**Schizosaccharomyces pombe cyk3 – cytokinesis protein 3**

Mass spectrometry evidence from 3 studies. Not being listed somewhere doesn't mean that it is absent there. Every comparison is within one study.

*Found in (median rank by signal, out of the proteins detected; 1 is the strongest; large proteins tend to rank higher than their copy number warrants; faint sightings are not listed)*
* cultured cells [no. 1800 of 3600 (1 study)]

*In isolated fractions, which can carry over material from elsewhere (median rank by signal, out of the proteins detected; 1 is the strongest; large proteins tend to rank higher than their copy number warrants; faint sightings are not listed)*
* cultured cells, culture medium [no. 690 of 2800 (1 study)]

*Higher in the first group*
* phosphate-free medium for 8 h vs before starvation [Schizosaccharomyces pombe whole-cell lysates]: 1.6-fold
* phosphate-free medium for 12 h vs before starvation [Schizosaccharomyces pombe whole-cell lysates]: 1.7-fold
* phosphate-free medium for 24 h vs before starvation [Schizosaccharomyces pombe whole-cell lysates]: 2-fold

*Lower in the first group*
* phosphate starvation for 12 h vs phosphate-replete medium [culture medium of Schizosaccharomyces pombe cells grown in defined synthetic medium for 12 h]: 1.8-fold (n=3)